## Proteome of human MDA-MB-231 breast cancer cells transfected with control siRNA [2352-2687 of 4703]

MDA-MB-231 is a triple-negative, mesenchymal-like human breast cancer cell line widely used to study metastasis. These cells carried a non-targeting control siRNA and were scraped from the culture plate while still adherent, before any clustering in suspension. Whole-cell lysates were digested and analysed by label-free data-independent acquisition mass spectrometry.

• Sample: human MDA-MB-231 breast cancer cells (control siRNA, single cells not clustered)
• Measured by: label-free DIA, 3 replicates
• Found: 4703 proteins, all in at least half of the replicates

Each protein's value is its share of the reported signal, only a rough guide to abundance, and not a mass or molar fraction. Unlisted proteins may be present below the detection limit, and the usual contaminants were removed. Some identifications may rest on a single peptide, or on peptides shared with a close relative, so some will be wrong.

| Gene | Accession | Protein | Abundance (ppm) |
| --- | --- | --- | --- |
| SERPINE1 | P05121 | Plasminogen activator inhibitor 1 | 49 |
| SNX2 | O60749 | Sorting nexin-2 | 49 |
| LYPLA1 | O75608 | Acyl-protein thioesterase 1 | 49 |
| NIPA1 | Q7RTP0 | Magnesium transporter NIPA1 | 49 |
| SNRPF | P62306 | Small nuclear ribonucleoprotein F | 49 |
| ADK | P55263 | Adenosine kinase | 48 |
| KCTD12 | Q96CX2 | BTB/POZ domain-containing protein KCTD12 | 48 |
| BTN2A1 | Q7KYR7 | Butyrophilin subfamily 2 member A1 | 48 |
| CUL5 | Q93034 | Cullin-5 | 48 |
| GALNT3 | Q14435 | Polypeptide N-acetylgalactosaminyltransferase 3 | 48 |
| VKORC1L1 | Q8N0U8 | Vitamin K epoxide reductase complex subunit 1-like protein 1 | 48 |
| RRP15 | Q9Y3B9 | RRP15-like protein | 48 |
| HEBP2 | Q9Y5Z4 | Heme-binding protein 2 | 48 |
| ARMCX3 | Q9UH62 | Armadillo repeat-containing X-linked protein 3 | 48 |
| SPATS2L | Q9NUQ6 | SPATS2-like protein | 48 |
| RPAP3 | Q9H6T3 | RNA polymerase II-associated protein 3 | 48 |
| TCIRG1 | Q13488 | V-type proton ATPase 116 kDa subunit a 3 | 48 |
| COPS3 | Q9UNS2 | COP9 signalosome complex subunit 3 | 48 |
| GTF2F2 | P13984 | General transcription factor IIF subunit 2 | 48 |
| TMX4 | Q9H1E5 | Thioredoxin-related transmembrane protein 4 | 48 |
| THOP1 | P52888 | Thimet oligopeptidase | 48 |
| CDC27 | P30260 | Cell division cycle protein 27 homolog | 48 |
| PKN2 | Q16513 | Serine/threonine-protein kinase N2 | 48 |
| OSBP | P22059 | Oxysterol-binding protein 1 | 48 |
| H3-3A | P84243 | Histone H3.3 | 48 |
| YLPM1 | P49750 | YLP motif-containing protein 1 | 48 |
| CST3 | P01034 | Cystatin-C | 48 |
| ANKFY1 | Q9P2R3 | Rabankyrin-5 | 48 |
| RBFOX2 | O43251 | RNA binding protein fox-1 homolog 2 | 48 |
| BNIP3 | Q12983 | BCL2/adenovirus E1B 19 kDa protein-interacting protein 3 | 48 |
| RIGI | O95786 | Antiviral innate immune response receptor RIG-I | 48 |
| SOX11 | P35716 | Transcription factor SOX-11 | 48 |
| RNF20 | Q5VTR2 | E3 ubiquitin-protein ligase BRE1A | 48 |
| CC2D1A | Q6P1N0 | Coiled-coil and C2 domain-containing protein 1A | 48 |
| MYO5C | Q9NQX4 | Unconventional myosin-Vc | 47 |
| CLUH | O75153 | Clustered mitochondria protein homolog | 47 |
| PDK1 | Q15118 | [Pyruvate dehydrogenase (acetyl-transferring)] kinase isozyme 1, mitochondrial | 47 |
| ANXA13 | P27216 | Annexin A13 | 47 |
| GFM2 | Q969S9 | Ribosome-releasing factor 2, mitochondrial | 47 |
| EZH2 | Q15910 | Histone-lysine N-methyltransferase EZH2 | 47 |
| RBM10 | P98175 | RNA-binding protein 10 | 47 |
| IFT25 | Q9Y547 | Intraflagellar transport protein 25 homolog | 47 |
| DNAJC13 | O75165 | DnaJ homolog subfamily C member 13 | 47 |
| MIA2 | Q96PC5 | Melanoma inhibitory activity protein 2 | 47 |
| STAT3 | P40763 | Signal transducer and activator of transcription 3 | 47 |
| TMEM205 | Q6UW68 | Transmembrane protein 205 | 47 |
| URB1 | O60287 | Nucleolar pre-ribosomal-associated protein 1 | 47 |
| QKI | Q96PU8 | KH domain-containing RNA-binding protein QKI | 47 |
| PEX14 | O75381 | Peroxisomal membrane protein PEX14 | 47 |
| ABHD6 | Q9BV23 | Monoacylglycerol lipase ABHD6 | 47 |
| TIMP1 | P01033 | Metalloproteinase inhibitor 1 | 47 |
| NPLOC4 | Q8TAT6 | Nuclear protein localization protein 4 homolog | 47 |
| COPG2 | Q9UBF2 | Coatomer subunit gamma-2 | 47 |
| ABCF3 | Q9NUQ8 | ATP-binding cassette sub-family F member 3 | 47 |
| TIMM29 | Q9BSF4 | Mitochondrial import inner membrane translocase subunit Tim29 | 47 |
| PLPP3 | O14495 | Phospholipid phosphatase 3 | 47 |
| PVR | P15151 | Poliovirus receptor | 47 |
| TNKS1BP1 | Q9C0C2 | 182 kDa tankyrase-1-binding protein | 47 |
| POGLUT3 | Q7Z4H8 | Protein O-glucosyltransferase 3 | 47 |
| SPR | P35270 | Sepiapterin reductase | 47 |
| OGFR | Q9NZT2 | Opioid growth factor receptor | 47 |
| TMPPE | Q6ZT21 | Transmembrane protein with metallophosphoesterase domain | 47 |
| WDR18 | Q9BV38 | WD repeat-containing protein 18 | 47 |
| TIMM22 | Q9Y584 | Mitochondrial import inner membrane translocase subunit Tim22 | 47 |
| QSOX2 | Q6ZRP7 | Sulfhydryl oxidase 2 | 47 |
| MTPN | P58546 | Myotrophin | 46 |
| AIDA | Q96BJ3 | Axin interactor, dorsalization-associated protein | 46 |
| PRKCI | P41743 | Protein kinase C iota type | 46 |
| CHST14 | Q8NCH0 | Carbohydrate sulfotransferase 14 | 46 |
| MRPS6 | P82932 | Small ribosomal subunit protein bS6m | 46 |
| AXL | P30530 | Tyrosine-protein kinase receptor UFO | 46 |
| RIOX1 | Q9H6W3 | Ribosomal oxygenase 1 | 46 |
| TSN | Q15631 | Translin | 46 |
| NCAPH | Q15003 | Condensin complex subunit 2 | 46 |
| XAB2 | Q9HCS7 | Pre-mRNA-splicing factor SYF1 | 46 |
| CSNK1G3 | Q9Y6M4 | Casein kinase I isoform gamma-3 | 46 |
| MYCBP | Q99417 | c-Myc-binding protein | 46 |
| AFG2A | Q8NB90 | ATPase family gene 2 protein homolog A | 46 |
| HSP90AB3P | Q58FF7 | Putative heat shock protein HSP 90-beta-3 | 46 |
| SAA1 | P0DJI8 | Serum amyloid A-1 protein | 46 |
| ACAT2 | Q9BWD1 | Acetyl-CoA acetyltransferase, cytosolic | 46 |
| PNPLA6 | Q8IY17 | Patatin-like phospholipase domain-containing protein 6 | 46 |
| KIF14 | Q15058 | Kinesin-like protein KIF14 | 46 |
| PGM2 | Q96G03 | Phosphopentomutase | 46 |
| TEX264 | Q9Y6I9 | Testis-expressed protein 264 | 46 |
| HDHD5 | Q9BXW7 | Haloacid dehalogenase-like hydrolase domain-containing 5 | 46 |
| ENDOD1 | O94919 | Endonuclease domain-containing 1 protein | 46 |
| PPIL1 | Q9Y3C6 | Peptidyl-prolyl cis-trans isomerase-like 1 | 46 |
| NCAPD2 | Q15021 | Condensin complex subunit 1 | 46 |
| GOLPH3 | Q9H4A6 | Golgi phosphoprotein 3 | 46 |
| PABPC1L | Q4VXU2 | Polyadenylate-binding protein 1-like | 46 |
| TAX1BP3 | O14907 | Tax1-binding protein 3 | 46 |
| POLR2A | P24928 | DNA-directed RNA polymerase II subunit RPB1 | 46 |
| DAG1 | Q14118 | Dystroglycan 1 | 46 |
| SMARCE1 | Q969G3 | SWI/SNF-related matrix-associated actin-dependent regulator of chromatin subfamily E member 1 | 46 |
| SNRPB2 | P08579 | U2 small nuclear ribonucleoprotein B'' | 46 |
| UTP3 | Q9NQZ2 | Something about silencing protein 10 | 46 |
| RHOT2 | Q8IXI1 | Mitochondrial Rho GTPase 2 | 45 |
| INTS1 | Q8N201 | Integrator complex subunit 1 | 45 |
| PSMD10 | O75832 | 26S proteasome non-ATPase regulatory subunit 10 | 45 |
| NDUFA7 | O95182 | NADH dehydrogenase [ubiquinone] 1 alpha subcomplex subunit 7 | 45 |
| RFT1 | Q96AA3 | Man(5)GlcNAc(2)-PP-dolichol translocation protein RFT1 | 45 |
| COPS2 | P61201 | COP9 signalosome complex subunit 2 | 45 |
| ICMT | O60725 | Protein-S-isoprenylcysteine O-methyltransferase | 45 |
| FKBP5 | Q13451 | Peptidyl-prolyl cis-trans isomerase FKBP5 | 45 |
| LYPLA2 | O95372 | Acyl-protein thioesterase 2 | 45 |
| ERGIC1 | Q969X5 | Endoplasmic reticulum-Golgi intermediate compartment protein 1 | 45 |
| KHDRBS3 | O75525 | KH domain-containing, RNA-binding, signal transduction-associated protein 3 | 45 |
| SYNJ2BP | P57105 | Synaptojanin-2-binding protein | 45 |
| CLIP1 | P30622 | CAP-Gly domain-containing linker protein 1 | 45 |
| HAX1 | O00165 | HCLS1-associated protein X-1 | 45 |
| NELFCD | Q8IXH7 | Negative elongation factor C/D | 45 |
| PPP2R2A | P63151 | Serine/threonine-protein phosphatase 2A 55 kDa regulatory subunit B alpha isoform | 45 |
| GNAQ | P50148 | Guanine nucleotide-binding protein G(q) subunit alpha | 45 |
| VASP | P50552 | Vasodilator-stimulated phosphoprotein | 45 |
| RBM22 | Q9NW64 | Pre-mRNA-splicing factor RBM22 | 45 |
| RAB3GAP2 | Q9H2M9 | Rab3 GTPase-activating protein non-catalytic subunit | 45 |
| ALG1 | Q9BT22 | Chitobiosyldiphosphodolichol beta-mannosyltransferase | 45 |
| VAMP7 | P51809 | Vesicle-associated membrane protein 7 | 45 |
| PAFAH1B1 | P43034 | Platelet-activating factor acetylhydrolase IB subunit beta | 45 |
| CYFIP1 | Q7L576 | Cytoplasmic FMR1-interacting protein 1 | 45 |
| LDHC | P07864 | L-lactate dehydrogenase C chain | 45 |
| SALL3 | Q9BXA9 | Sal-like protein 3 | 45 |
| AFDN | P55196 | Afadin | 45 |
| CYB5A | P00167 | Cytochrome b5 | 45 |
| BCCIP | Q9P287 | BRCA2 and CDKN1A-interacting protein | 45 |
| KIF2A | O00139 | Kinesin-like protein KIF2A | 44 |
| RFC1 | P35251 | Replication factor C subunit 1 | 44 |
| PRKRA | O75569 | Interferon-inducible double-stranded RNA-dependent protein kinase activator A | 44 |
| POLR1A | O95602 | DNA-directed RNA polymerase I subunit RPA1 | 44 |
| WDR26 | Q9H7D7 | WD repeat-containing protein 26 | 44 |
| CHID1 | Q9BWS9 | Chitinase domain-containing protein 1 | 44 |
| EIF2B1 | Q14232 | Translation initiation factor eIF2B subunit alpha | 44 |
| RBPJ | Q06330 | Recombining binding protein suppressor of hairless | 44 |
| ERCC2 | P18074 | General transcription and DNA repair factor IIH helicase subunit XPD | 44 |
| UGDH | O60701 | UDP-glucose 6-dehydrogenase | 44 |
| BCL7B | Q9BQE9 | B-cell CLL/lymphoma 7 protein family member B | 44 |
| SURF1 | Q15526 | Surfeit locus protein 1 | 44 |
| RBM47 | A0AV96 | RNA-binding protein 47 | 44 |
| PPIAL4C | A0A0B4J2A2 | Peptidyl-prolyl cis-trans isomerase A-like 4C | 44 |
| VPS45 | Q9NRW7 | Vacuolar protein sorting-associated protein 45 | 44 |
| MAFF | Q9ULX9 | Transcription factor MafF | 44 |
| BCL2L13 | Q9BXK5 | Bcl-2-like protein 13 | 44 |
| FMNL3 | Q8IVF7 | Formin-like protein 3 | 44 |
| CCT6B | Q92526 | T-complex protein 1 subunit zeta-2 | 44 |
| EPS8L2 | Q9H6S3 | Epidermal growth factor receptor kinase substrate 8-like protein 2 | 44 |
| MTMR3 | Q13615 | Phosphatidylinositol-3,5-bisphosphate 3-phosphatase MTMR3 | 44 |
| MET | P08581 | Hepatocyte growth factor receptor | 44 |
| GBF1 | Q92538 | Golgi-specific brefeldin A-resistance guanine nucleotide exchange factor 1 | 44 |
| SUMO1 | P63165 | Small ubiquitin-related modifier 1 | 44 |
| TWF2 | Q6IBS0 | Twinfilin-2 | 44 |
| MGME1 | Q9BQP7 | Mitochondrial genome maintenance exonuclease 1 | 44 |
| PPIL3 | Q9H2H8 | Peptidyl-prolyl cis-trans isomerase-like 3 | 44 |
| UCHL5 | Q9Y5K5 | Ubiquitin carboxyl-terminal hydrolase isozyme L5 | 44 |
| GORASP2 | Q9H8Y8 | Golgi reassembly-stacking protein 2 | 44 |
| PEPD | P12955 | Xaa-Pro dipeptidase | 44 |
| NFIC | P08651 | Nuclear factor 1 C-type | 44 |
| NAXE | Q8NCW5 | NAD(P)H-hydrate epimerase | 44 |
| DDX51 | Q8N8A6 | ATP-dependent RNA helicase DDX51 | 44 |
| LIG3 | P49916 | DNA ligase 3 | 44 |
| ZNF638 | Q14966 | Zinc finger protein 638 | 44 |
| WBP2 | Q969T9 | WW domain-binding protein 2 | 44 |
| ITPR2 | Q14571 | Inositol 1,4,5-trisphosphate-gated calcium channel ITPR2 | 44 |
| RAB23 | Q9ULC3 | Ras-related protein Rab-23 | 44 |
| ATP1A3 | P13637 | Sodium/potassium-transporting ATPase subunit alpha-3 | 44 |
| REEP4 | Q9H6H4 | Receptor expression-enhancing protein 4 | 43 |
| DPP9 | Q86TI2 | Dipeptidyl peptidase 9 | 43 |
| RRP1 | P56182 | Ribosomal RNA processing protein 1 homolog A | 43 |
| SLC33A1 | O00400 | Acetyl-coenzyme A transporter 1 | 43 |
| VRK2 | Q86Y07 | Serine/threonine-protein kinase VRK2 | 43 |
| TMEM65 | Q6PI78 | Transmembrane protein 65 | 43 |
| USP10 | Q14694 | Ubiquitin carboxyl-terminal hydrolase 10 | 43 |
| GPR89A | B7ZAQ6 | Golgi pH regulator A | 43 |
| TBCB | Q99426 | Tubulin-folding cofactor B | 43 |
| TBXAS1 | P24557 | Thromboxane-A synthase | 43 |
| CPSF2 | Q9P2I0 | Cleavage and polyadenylation specificity factor subunit 2 | 43 |
| YIF1A | O95070 | Protein YIF1A | 43 |
| WASF2 | Q9Y6W5 | Actin-binding protein WASF2 | 43 |
| ENPP4 | Q9Y6X5 | Bis(5'-adenosyl)-triphosphatase ENPP4 | 43 |
| PTPN11 | Q06124 | Tyrosine-protein phosphatase non-receptor type 11 | 43 |
| SLAIN2 | Q9P270 | SLAIN motif-containing protein 2 | 43 |
| DHX8 | Q14562 | ATP-dependent RNA helicase DHX8 | 43 |
| MRRF | Q96E11 | Ribosome-recycling factor, mitochondrial | 43 |
| SCYL2 | Q6P3W7 | SCY1-like protein 2 | 43 |
| TPD52 | P55327 | Tumor protein D52 | 43 |
| GNL3L | Q9NVN8 | Guanine nucleotide-binding protein-like 3-like protein | 43 |
| FTH1P19 | P0C7X4 | Putative ferritin heavy polypeptide-like 19 | 43 |
| KIF2C | Q99661 | Kinesin-like protein KIF2C | 43 |
| ARL2 | P36404 | ADP-ribosylation factor-like protein 2 | 43 |
| PTBP3 | O95758 | Polypyrimidine tract-binding protein 3 | 43 |
| NANS | Q9NR45 | N-acetylneuraminate-9-phosphate synthase | 43 |
| DPY19L1 | Q2PZI1 | Protein C-mannosyl-transferase DPY19L1 | 43 |
| HCCS | P53701 | Holocytochrome c-type synthase | 43 |
| PALM2AKAP2 | Q9Y2D5 | PALM2-AKAP2 fusion protein | 43 |
| DEGS1 | O15121 | Sphingolipid delta(4)-desaturase DES1 | 43 |
| NIBAN1 | Q9BZQ8 | Protein Niban 1 | 43 |
| PRPSAP2 | O60256 | Phosphoribosyl pyrophosphate synthase-associated protein 2 | 43 |
| HMOX1 | P09601 | Heme oxygenase 1 | 43 |
| NECAP2 | Q9NVZ3 | Adaptin ear-binding coat-associated protein 2 | 43 |
| ATP1A2 | P50993 | Sodium/potassium-transporting ATPase subunit alpha-2 | 43 |
| SELENOT | P62341 | Thioredoxin reductase-like selenoprotein T | 43 |
| SUPV3L1 | Q8IYB8 | ATP-dependent RNA helicase SUPV3L1, mitochondrial | 43 |
| HIGD1A | Q9Y241 | HIG1 domain family member 1A, mitochondrial | 43 |
| NAA25 | Q14CX7 | N-alpha-acetyltransferase 25, NatB auxiliary subunit | 43 |
| PXN | P49023 | Paxillin | 43 |
| TSPAN14 | Q8NG11 | Tetraspanin-14 | 43 |
| CALD1 | Q05682 | Caldesmon | 43 |
| ATAD2 | Q6PL18 | ATPase family AAA domain-containing protein 2 | 43 |
| AFAP1 | Q8N556 | Actin filament-associated protein 1 | 43 |
| IDH3G | P51553 | Isocitrate dehydrogenase [NAD] subunit gamma, mitochondrial | 43 |
| URB2 | Q14146 | Unhealthy ribosome biogenesis protein 2 homolog | 43 |
| ARL6IP1 | Q15041 | ADP-ribosylation factor-like protein 6-interacting protein 1 | 42 |
| PBK | Q96KB5 | Lymphokine-activated killer T-cell-originated protein kinase | 42 |
| HSDL1 | Q3SXM5 | Inactive hydroxysteroid dehydrogenase-like protein 1 | 42 |
| PSMD9 | O00233 | 26S proteasome non-ATPase regulatory subunit 9 | 42 |
| NIPSNAP3A | Q9UFN0 | Protein NipSnap homolog 3A | 42 |
| GHDC | Q8N2G8 | GH3 domain-containing protein | 42 |
| SREK1 | Q8WXA9 | Splicing regulatory glutamine/lysine-rich protein 1 | 42 |
| SMNDC1 | O75940 | Survival of motor neuron-related-splicing factor 30 | 42 |
| MIEF1 | L0R8F8 | Mitochondrial ribosome and complex I assembly factor AltMIEF1 | 42 |
| TMEM245 | Q9H330 | Transmembrane protein 245 | 42 |
| RCC1L | Q96I51 | RCC1-like G exchanging factor-like protein | 42 |
| NRDC | O43847 | Nardilysin | 42 |
| PRRC2A | P48634 | Protein PRRC2A | 42 |
| GLG1 | Q92896 | Golgi apparatus protein 1 | 42 |
| ASCC3 | Q8N3C0 | Activating signal cointegrator 1 complex subunit 3 | 42 |
| DYNC1LI2 | O43237 | Cytoplasmic dynein 1 light intermediate chain 2 | 42 |
| ORC5 | O43913 | Origin recognition complex subunit 5 | 42 |
| STX6 | O43752 | Syntaxin-6 | 42 |
| LACTB | P83111 | Serine beta-lactamase-like protein LACTB, mitochondrial | 42 |
| UBR4 | Q5T4S7 | E3 ubiquitin-protein ligase UBR4 | 42 |
| PPP5C | P53041 | Serine/threonine-protein phosphatase 5 | 42 |
| SEC24D | O94855 | Protein transport protein Sec24D | 42 |
| ILK | Q13418 | Scaffold protein ILK | 42 |
| DRG2 | P55039 | Developmentally-regulated GTP-binding protein 2 | 42 |
| TRIP12 | Q14669 | E3 ubiquitin-protein ligase TRIP12 | 42 |
| BROX | Q5VW32 | BRO1 domain-containing protein BROX | 42 |
| BRD4 | O60885 | Bromodomain-containing protein 4 | 42 |
| AK6 | Q9Y3D8 | Adenylate kinase isoenzyme 6 | 42 |
| CRK | P46108 | Adapter molecule crk | 42 |
| RABL6 | Q3YEC7 | Rab-like protein 6 | 42 |
| GPATCH4 | Q5T3I0 | G patch domain-containing protein 4 | 42 |
| MARK2 | Q7KZI7 | Serine/threonine-protein kinase MARK2 | 42 |
| CTDNEP1 | O95476 | CTD nuclear envelope phosphatase 1 | 42 |
| RBM34 | P42696 | RNA-binding protein 34 | 42 |
| CAVIN2 | O95810 | Caveolae-associated protein 2 | 42 |
| PIGU | Q9H490 | GPI-anchor transamidase component PIGU | 42 |
| EIF2B5 | Q13144 | Translation initiation factor eIF2B subunit epsilon | 42 |
| LRRFIP1 | Q32MZ4 | Leucine-rich repeat flightless-interacting protein 1 | 41 |
| IMPA1 | P29218 | Inositol monophosphatase 1 | 41 |
| NCBP3 | Q53F19 | Nuclear cap-binding protein subunit 3 | 41 |
| FAM50A | Q14320 | Protein FAM50A | 41 |
| ATG9A | Q7Z3C6 | Autophagy-related protein 9A | 41 |
| FAR1 | Q8WVX9 | Fatty acyl-CoA reductase 1 | 41 |
| AHR | P35869 | Aryl hydrocarbon receptor | 41 |
| RAE1 | P78406 | mRNA export factor RAE1 | 41 |
| UBA3 | Q8TBC4 | NEDD8-activating enzyme E1 catalytic subunit | 41 |
| OSBPL9 | Q96SU4 | Oxysterol-binding protein-related protein 9 | 41 |
| ISOC2 | Q96AB3 | Isochorismatase domain-containing protein 2 | 41 |
| LMO7 | Q8WWI1 | LIM domain only protein 7 | 41 |
| HSPA14 | Q0VDF9 | Heat shock 70 kDa protein 14 | 41 |
| NFKB2 | Q00653 | Nuclear factor NF-kappa-B p100 subunit | 41 |
| PHF6 | Q8IWS0 | PHD finger protein 6 | 41 |
| NRP1 | O14786 | Neuropilin-1 | 41 |
| ABRACL | Q9P1F3 | Costars family protein ABRACL | 41 |
| RGS10 | O43665 | Regulator of G-protein signaling 10 | 41 |
| SLC4A2 | P04920 | Anion exchange protein 2 | 41 |
| APEH | P13798 | Acylamino-acid-releasing enzyme | 41 |
| MED24 | O75448 | Mediator of RNA polymerase II transcription subunit 24 | 41 |
| CLPTM1L | Q96KA5 | Lipid scramblase CLPTM1L | 41 |
| LARP4 | Q71RC2 | La-related protein 4 | 41 |
| STK10 | O94804 | Serine/threonine-protein kinase 10 | 41 |
| CASP8 | Q14790 | Caspase-8 | 41 |
| UBXN7 | O94888 | UBX domain-containing protein 7 | 41 |
| FAT1 | Q14517 | Protocadherin Fat 1 | 41 |
| POLR2C | P19387 | DNA-directed RNA polymerase II subunit RPB3 | 41 |
| DDAH2 | O95865 | Putative hydrolase DDAH2 | 41 |
| AHCYL1 | O43865 | S-adenosylhomocysteine hydrolase-like protein 1 | 41 |
| SEL1L | Q9UBV2 | Protein sel-1 homolog 1 | 41 |
| ITPA | Q9BY32 | Inosine triphosphate pyrophosphatase | 41 |
| GOLGA4 | Q13439 | Golgin subfamily A member 4 | 41 |
| FAM91A1 | Q658Y4 | Protein FAM91A1 | 41 |
| KDSR | Q06136 | 3-ketodihydrosphingosine reductase | 41 |
| ACAD11 | Q709F0 | Acyl-CoA dehydrogenase family member 11 | 41 |
| TUSC3 | Q13454 | Dolichyl-diphosphooligosaccharide--protein glycosyltransferase subunit TUSC3 | 41 |
| AGPAT5 | Q9NUQ2 | 1-acyl-sn-glycerol-3-phosphate acyltransferase epsilon | 41 |
| CCDC86 | Q9H6F5 | Coiled-coil domain-containing protein 86 | 41 |
| AGRN | O00468 | Agrin | 40 |
| FGFR3 | P22607 | Fibroblast growth factor receptor 3 | 40 |
| CLCN7 | P51798 | H(+)/Cl(-) exchange transporter 7 | 40 |
| MECP2 | P51608 | Methyl-CpG-binding protein 2 | 40 |
| SNX17 | Q15036 | Sorting nexin-17 | 40 |
| TMEM115 | Q12893 | Transmembrane protein 115 | 40 |
| COG7 | P83436 | Conserved oligomeric Golgi complex subunit 7 | 40 |
| DENND10P1 | Q6NSW5 | Putative DENN domain-containing protein 10 B | 40 |
| TMEM230 | Q96A57 | Transmembrane protein 230 | 40 |
| CHLSN | Q9BRJ6 | Protein cholesin | 40 |
| MYH11 | P35749 | Myosin-11 | 40 |
| IWS1 | Q96ST2 | Protein IWS1 homolog | 40 |
| LMF2 | Q9BU23 | Lipase maturation factor 2 | 40 |
| TMF1 | P82094 | TATA element modulatory factor | 40 |
| NECAP1 | Q8NC96 | Adaptin ear-binding coat-associated protein 1 | 40 |
| AP3S1 | Q92572 | AP-3 complex subunit sigma-1 | 40 |
| GSK3B | P49841 | Glycogen synthase kinase-3 beta | 40 |
| MTOR | P42345 | Serine/threonine-protein kinase mTOR | 40 |
| RAB11FIP5 | Q9BXF6 | Rab11 family-interacting protein 5 | 40 |
| THOC1 | Q96FV9 | THO complex subunit 1 | 40 |
| ATP6V1E1 | P36543 | V-type proton ATPase subunit E 1 | 40 |
| INTS11 | Q5TA45 | Integrator complex subunit 11 | 40 |
| SUMO2 | P61956 | Small ubiquitin-related modifier 2 | 40 |
| RCL1 | Q9Y2P8 | RNA 3'-terminal phosphate cyclase-like protein | 40 |
| GYG1 | P46976 | Glycogenin-1 | 40 |
| GLTP | Q9NZD2 | Glycolipid transfer protein | 40 |
| NKRF | O15226 | NF-kappa-B-repressing factor | 40 |
| B4GALT5 | O43286 | Beta-1,4-galactosyltransferase 5 | 40 |
| COMMD5 | Q9GZQ3 | COMM domain-containing protein 5 | 40 |
| TK1 | P04183 | Thymidine kinase, cytosolic | 40 |
| MRPS33 | Q9Y291 | Small ribosomal subunit protein mS33 | 40 |
| SWAP70 | Q9UH65 | Switch-associated protein 70 | 40 |
| GTF3C4 | Q9UKN8 | General transcription factor 3C polypeptide 4 | 40 |
| PTP4A1 | Q93096 | Protein tyrosine phosphatase type IVA 1 | 40 |
| BCS1L | Q9Y276 | Mitochondrial chaperone BCS1 | 40 |
| RELA | Q04206 | Transcription factor p65 | 39 |
| CAV2 | P51636 | Caveolin-2 | 39 |
| EOGT | Q5NDL2 | EGF domain-specific O-linked N-acetylglucosamine transferase | 39 |
| NDC1 | Q9BTX1 | Nucleoporin NDC1 | 39 |
| TLN2 | Q9Y4G6 | Talin-2 | 39 |
| NCAPG2 | Q86XI2 | Condensin-2 complex subunit G2 | 39 |
| EXOC4 | Q96A65 | Exocyst complex component 4 | 39 |
| NELFB | Q8WX92 | Negative elongation factor B | 39 |
| STAM | Q92783 | Signal transducing adapter molecule 1 | 39 |
| UBAP2 | Q5T6F2 | Ubiquitin-associated protein 2 | 39 |
| SAMD9 | Q5K651 | Sterile alpha motif domain-containing protein 9 | 39 |
| CCDC6 | Q16204 | Coiled-coil domain-containing protein 6 | 39 |
| EIF4B | P23588 | Eukaryotic translation initiation factor 4B | 39 |
| MPHOSPH10 | O00566 | U3 small nucleolar ribonucleoprotein protein MPP10 | 39 |